== Mus musculus Cstb (Cystatin-B) (entries 1 to 251 of 503) ==

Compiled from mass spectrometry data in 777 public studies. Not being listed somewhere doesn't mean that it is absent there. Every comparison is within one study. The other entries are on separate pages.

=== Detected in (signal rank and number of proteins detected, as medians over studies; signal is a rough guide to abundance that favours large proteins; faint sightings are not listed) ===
bone marrow-derived macrophages (Mus musculus with Mycobacterium avium)	#22 of 2100 (1 study)
Hepa 1-6 cells	#66 of 6100 (2 studies, 37 to 96)
GT1-7 cells	#54 of 3700 (1 study)
cultured microglia	#77 of 7000 (1 study)
immortalized bone marrow-derived macrophages	#63 of 4400 (5 studies, 19 to 320)
small cell lung cancer cells	#80 of 5700 (1 study)
Hoxb8-derived macrophages	#76 of 5100 (2 studies, 70 to 82)
osteoclasts	#66 of 3400 (1 study)
macrophages	#98 of 5500 (2 studies, 42 to 150)
pancreatic cancer cells	#130 of 7100 (1 study)
3T3-L1 adipocytes	#89 of 3000 (1 study)
thymus	#150 of 7800 (3 studies, 50 to 800)
BV-2 cells	#150 of 6000 (5 studies, 91 to 370)
alveolar macrophages	#120 of 4000 (1 study)
orthotopic ovarian tumor	#88 of 930 (1 study)
calvarial osteoblasts	#200 of 4800 (1 study)
gonadal white adipocytes	#260 of 7600 (1 study)
pluripotent stem cells	#260 of 7000 (1 study)
LM3 cells	#240 of 5800 (1 study)
iKras PDAC cells	#230 of 5100 (1 study)
bone marrow-derived macrophages	#210 of 3600 (13 studies, middle half 93 to 440)
pancreatic ductal adenocarcinoma xenograft (Homo sapiens with Mus musculus)	#190 of 2800 (1 study)
RAW264.7 cells (Mus musculus with Streptococcus suis)	#220 of 2800 (1 study)
renal proximal tubule cells	#190 of 2000 (1 study)
cortical thymic epithelial cells	#240 of 2900 (1 study)
C2C12 cells	#350 of 6100 (2 studies, 270 to 440)
Pfa1 cells	#290 of 4100 (1 study)
preosteoclasts	#350 of 5600 (1 study)
reprogrammed hepatocytes	#300 of 3800 (1 study)
AML12 cells	#310 of 4100 (3 studies, 110 to 610)
pericytes	#340 of 5000 (1 study)
pancreatic epithelial cells	#360 of 5400 (1 study)
MIN6 cells	#370 of 5600 (2 studies, 250 to 500)
aorta	#300 of 3600 (5 studies, 260 to 730)
IMG microglial cells	#450 of 7700 (2 studies, 250 to 650)
gonadal adipose tissue	#420 of 6400 (1 study)
stomach	#490 of 7700 (3 studies, 460 to 620)
bone marrow inflammatory monocytes	#460 of 6700 (1 study)
Hoxb8-derived neutrophils	#350 of 3900 (1 study)
intestinal crypts	#370 of 4100 (1 study)
abscess interface (Mus musculus with Staphylococcus aureus)	#280 of 2200 (1 study)
tear fluid	#220 of 1300 (2 studies, 160 to 280)
prostate	#340 of 3100 (2 studies, 290 to 380)
liver-recruited macrophages	#410 of 4600 (1 study)
CGR8 cells	#480 of 6000 (1 study)
splenic red pulp macrophages	#500 of 6400 (1 study)
monocytic MDSCs	#270 of 1900 (1 study)
large intestine	#550 of 7300 (1 study)
microglia	#490 of 5600 (10 studies, middle half 360 to 1200)
E0771 cells	#510 of 6000 (1 study)
cancer-associated fibroblasts	#500 of 5500 (1 study)
kidney abscess (Mus musculus with Staphylococcus aureus)	#320 of 2100 (1 study)
spleen T cells	#400 of 3300 (1 study)
pancreas	#490 of 4800 (4 studies, 170 to 1400)
distal colon	#540 of 6000 (1 study)
saliva	#370 of 2700 (1 study)
NIH-3T3 cells	#460 of 4100 (10 studies, middle half 320 to 1300)
subcutaneous white adipose tissue	#570 of 6100 (3 studies, 440 to 630)
immortalized macrophages	#520 of 4900 (1 study)
blastocyst	#470 of 4200 (5 studies, 61 to 2200)
Pfa1 embryonic fibroblasts	#330 of 1900 (1 study)
neuroblastoma tumor	#690 of 8200 (2 studies, 360 to 1000)
CT26 cells	#350 of 2100 (1 study)
epididymal white adipose tissue	#530 of 4800 (5 studies, 150 to 2000)
embryonic fibroblasts	#550 of 4800 (26 studies, middle half 260 to 1100)
pancreatic islets	#600 of 5700 (6 studies, 240 to 1300)
MPC3 cells	#410 of 2500 (1 study)
EpH4 cells	#350 of 1800 (1 study)
RAW264.7 cells	#510 of 3800 (6 studies, 140 to 980)
C2C12 myoblasts	#340 of 1700 (1 study)
seminal vesicle	#200 of 560 (1 study)
primary hepatocytes	#590 of 4900 (2 studies, 320 to 860)
circle of Willis	#550 of 4000 (1 study)
jejunum	#650 of 5400 (3 studies, 290 to 1500)
proximal colon	#680 of 5900 (1 study)
adipose tissue	#710 of 6500 (1 study)
Renca cells	#270 of 920 (1 study)
cortical projection neurons	#350 of 1400 (1 study)
sublingual gland	#580 of 3900 (1 study)
brainstem	#660 of 5000 (2 studies, 450 to 870)
C2C12 myotubes	#580 of 3700 (4 studies, 160 to 2600)
Paneth cells	#680 of 4600 (1 study)
Paneth cells (Mus musculus with Salmonella enterica)	#690 of 4600 (1 study)
alveolar type 2 cells	#620 of 3700 (1 study)
cecum	#660 of 4200 (1 study)
marginal zone B cells	#720 of 4900 (1 study)
splenic marginal zone B cells	#720 of 4900 (1 study)
paw skin	#860 of 6900 (2 studies, 600 to 1100)
urine	#370 of 1300 (2 studies, 160 to 590)
BMA3.1A7 cells	#770 of 5500 (1 study)
ovary	#870 of 6900 (2 studies, 730 to 1000)
MutuDC cells	#850 of 6400 (1 study)
skin fibroblasts	#780 of 5400 (1 study)
spinal cord macrophages	#970 of 8400 (1 study)
bone marrow	#730 of 4400 (4 studies, 450 to 1100)
pulmonary artery smooth muscle cells	#520 of 2200 (1 study)
visceral adipose tissue	#870 of 6300 (2 studies, 560 to 1200)
kidney (Mus musculus with Mouse kidney parvovirus)	#500 of 2100 (1 study)
hematopoietic progenitor cells	#910 of 6600 (1 study)
ileum	#870 of 6100 (1 study)
granulosa cells	#640 of 3200 (1 study)
lung	#800 of 5000 (22 studies, middle half 510 to 1600)
bone marrow-derived dendritic cells	#610 of 2900 (2 studies, 260 to 960)
mammary tumor cells	#600 of 2800 (2 studies, 300 to 900)
glomeruli	#1100 of 9700 (1 study)
colonic mucus	#450 of 1500 (1 study)
NCU10K cells	#700 of 3600 (1 study)
AML cells	#880 of 5600 (1 study)
lung adenocarcinoma cells	#880 of 5500 (1 study)
bronchoalveolar lavage fluid	#380 of 1100 (3 studies, 140 to 720)
forebrain	#820 of 4700 (2 studies, 520 to 1100)
natural killer cells	#810 of 4600 (2 studies, 450 to 1200)
cortico-hippocampal neurons	#740 of 3800 (1 study)
intestinal dendritic cells	#300 of 580 (1 study)
skin	#630 of 2600 (4 studies, 370 to 960)
Neuro-2a cells	#890 of 5200 (4 studies, 270 to 1200)
mast cells	#1000 of 6600 (1 study)
bone marrow monocytes	#800 of 4100 (1 study)
cochlea	#460 of 1300 (1 study)
intestine	#990 of 6000 (4 studies, 300 to 1400)
flexor digitorum brevis muscle	#520 of 1700 (1 study)
peripheral nerve	#720 of 2900 (1 study)
kidney cortex	#550 of 1700 (2 studies)
aortic arch	#260 of 390 (1 study)
spleen	#1100 of 6300 (12 studies, middle half 580 to 1300)
cortex	#860 of 4200 (3 studies, 460 to 1100)
brown adipose tissue	#880 of 4300 (11 studies, middle half 580 to 1000)
colon	#780 of 3300 (12 studies, middle half 580 to 920)
retina	#900 of 4500 (12 studies, middle half 700 to 1400)
cornea	#400 of 880 (1 study)
CD8+ T cells	#1100 of 6600 (11 studies, middle half 670 to 1900)
cortical cultures	#710 of 2700 (2 studies, 590 to 820)
hypothalamus	#870 of 3900 (9 studies, middle half 500 to 930)
kidney	#1000 of 5100 (25 studies, middle half 700 to 1400)
sciatic nerve	#1100 of 6400 (5 studies, 560 to 1200)
primary myoblasts	#990 of 5000 (2 studies, 460 to 1500)
muscle stem cells	#1100 of 5900 (2 studies, 820 to 1300)
sperm	#910 of 4200 (3 studies, 780 to 1600)
trachea	#500 of 1300 (1 study)
round spermatids	#1000 of 5200 (1 study)
brain interstitial fluid	#330 of 510 (1 study)
frontal cortex	#770 of 2800 (2 studies, 530 to 1000)
rectus femoris muscle	#750 of 2700 (1 study)
femur	#890 of 3700 (2 studies, 530 to 1200)
cornea (Mus musculus with Homo sapiens)	#420 of 830 (1 study)
lung fibroblasts	#1200 of 7100 (1 study)
cardiac outflow tract	#1200 of 6200 (1 study)
bEnd.3 cells	#1100 of 5300 (2 studies, 920 to 1200)
cortical cultures (Mus musculus with Human alphaherpesvirus 1)	#950 of 4100 (1 study)
J774A.1 cells	#1100 of 5900 (1 study)
lung tumor	#1000 of 5000 (2 studies, 790 to 1300)
cerebellum	#880 of 3500 (10 studies, middle half 720 to 1000)
gonadal white adipose tissue	#490 of 1000 (1 study)
forepaw	#890 of 3500 (1 study)
astrocytes	#1300 of 6800 (2 studies, 780 to 1700)
forearm bone	#1200 of 6400 (1 study)
CD4+ T cells	#1200 of 6600 (8 studies, middle half 800 to 1700)
liver	#1100 of 4800 (87 studies, middle half 710 to 1500)
Hoxb8 progenitor cells	#1100 of 4800 (1 study)
gastruloids	#1100 of 5000 (1 study)
spinal cord stem cell cultures	#1100 of 4900 (1 study)
peritoneal macrophages	#1300 of 6800 (1 study)
spinal cord	#900 of 3300 (5 studies, 480 to 1200)
cerebrospinal fluid	#680 of 1800 (3 studies, 620 to 1000)
right atrium	#1200 of 5500 (1 study)
oocytes	#1000 of 3900 (2 studies, 980 to 1000)
activated splenocytes	#1100 of 5000 (1 study)
heart left ventricle	#970 of 3500 (2 studies, 910 to 1000)
mammary xenograft tumor (Homo sapiens with Mus musculus)	#1500 of 8100 (1 study)
Ba/F3 cells	#1200 of 4900 (3 studies, 1000 to 2000)
lymph node fibroblastic reticular cells	#860 of 2800 (1 study)
oocytes and preimplantation embryos	#850 of 2600 (1 study)
small intestine	#1300 of 6000 (2 studies, 1100 to 1400)
synovial fluid	#740 of 2000 (1 study)
fibroblasts	#1300 of 6400 (2 studies, 650 to 2000)
subcutaneous adipose tissue	#1300 of 6200 (2 studies, 720 to 1900)
dorsal root ganglion macrophages	#720 of 1900 (1 study)
submandibular gland	#1000 of 3900 (1 study)
hepatocytes	#1400 of 6600 (3 studies, 1300 to 1400)
colon tuft cells	#490 of 830 (1 study)
pre-B cells	#940 of 3000 (2 studies, 270 to 1600)
testis	#1200 of 5200 (9 studies, middle half 1100 to 1500)
pancreatic beta cells	#900 of 2700 (2 studies, 520 to 1300)
N9 microglia	#1400 of 6300 (1 study)
T cells	#1200 of 5100 (4 studies, 780 to 1800)
blood basophils	#1100 of 3700 (1 study)
gastrocnemius muscle	#1100 of 3800 (4 studies, 610 to 1900)
embryonic stem cells	#1200 of 4900 (25 studies, middle half 850 to 2100)
neural progenitor cells	#1200 of 4600 (2 studies, 380 to 2000)
embryonic cerebral cortex	#1400 of 6200 (2 studies, 590 to 2200)
cardiomyocytes	#1100 of 3900 (2 studies, 1000 to 1200)
peritoneal mast cells	#1200 of 4700 (1 study)
peritoneal exudate cells	#1200 of 4700 (1 study)
pelvis	#1400 of 6100 (1 study)
back skin	#1100 of 3600 (1 study)
left atrium	#1300 of 5500 (1 study)
skeletal muscle	#1100 of 3600 (11 studies, middle half 950 to 1900)
hepatoma cells	#1700 of 8600 (1 study)
liver endothelial cells	#1200 of 4100 (1 study)
naive CD4+ T cells	#890 of 2300 (2 studies, 790 to 1000)
kidney medullary cells	#1200 of 4200 (1 study)
blood plasma	#570 of 900 (6 studies, 330 to 690)
soleus muscle	#1200 of 4200 (7 studies, 630 to 2600)
motor cortex	#870 of 2100 (1 study)
tenocytes	#1500 of 6200 (1 study)
olfactory bulb	#1000 of 2800 (1 study)
bone marrow-derived dendritic cells (Mus musculus with Murine coronavirus)	#970 of 2600 (1 study)
muscle	#1100 of 3500 (1 study)
brain	#1300 of 4700 (38 studies, middle half 1100 to 2600)
bone marrow pro/pre-B cells	#1300 of 4200 (1 study)
striatum	#1400 of 4900 (8 studies, middle half 1200 to 1400)
mIMCD-3 cells	#1400 of 5100 (2 studies, 490 to 2300)
corpus callosum	#1400 of 5100 (2 studies, 970 to 1900)
thoracic aorta	#1800 of 7900 (1 study)
colon absorptive progenitor cells	#810 of 1600 (1 study)
hippocampus	#1300 of 4300 (40 studies, middle half 920 to 1900)
podocytes	#1500 of 5500 (2 studies, 1200 to 1800)
brain endothelial cells	#1400 of 4900 (4 studies, 1300 to 1600)
cerebral cortex	#1400 of 5000 (13 studies, middle half 810 to 2500)
ML-1 cells	#1700 of 7000 (1 study)
cytotoxic T cells	#1700 of 6600 (5 studies, 1200 to 2800)
calvaria	#1400 of 4600 (1 study)
intestinal epithelial cells	#1800 of 7300 (1 study)
cortical GFP-negative cells	#1300 of 3900 (2 studies, 1100 to 1500)
colon secretory progenitor cells	#710 of 1100 (1 study)
colon (Mus musculus with Citrobacter rodentium)	#1500 of 4700 (1 study)
embryo	#1600 of 5700 (1 study)
muscle-tendon junction	#1300 of 3400 (1 study)
glomerulus	#1400 of 4200 (5 studies, 380 to 2200)
activated B cells	#1900 of 7800 (2 studies, 1500 to 2300)
colon enterocytes	#840 of 1500 (1 study)
midbrain	#1600 of 5100 (1 study)
tibialis anterior muscle	#960 of 1900 (2 studies, 640 to 1300)
colon crypt stem cells	#880 of 1600 (1 study)
dentate gyrus granule cell layer	#1300 of 3700 (1 study)
spermatogonia	#1700 of 5900 (2 studies, 1400 to 2000)
heart	#1400 of 3900 (27 studies, middle half 1100 to 2000)
Y1 cells	#1300 of 3400 (1 study)
lens fiber cells	#1100 of 2300 (1 study)
lens	#1200 of 3100 (2 studies, 1000 to 1500)
hepatocellular carcinoma tumor	#750 of 1100 (1 study)
LSK hematopoietic stem and progenitor cells	#880 of 1500 (1 study)
MH22a cells	#1800 of 6300 (1 study)
neural retina	#1800 of 6200 (2 studies, 1300 to 2300)
reticulocytes	#1000 of 2000 (1 study)
T-cell blasts	#1500 of 4100 (1 study)
lung tumor-derived cells	#1000 of 1800 (1 study)
intestinal organoids	#1600 of 4600 (3 studies, 1300 to 1600)
blood progenitor cells	#2100 of 8300 (1 study)
lacrimal gland	#900 of 1500 (1 study)
preMegE bone marrow progenitors	#1500 of 4200 (1 study)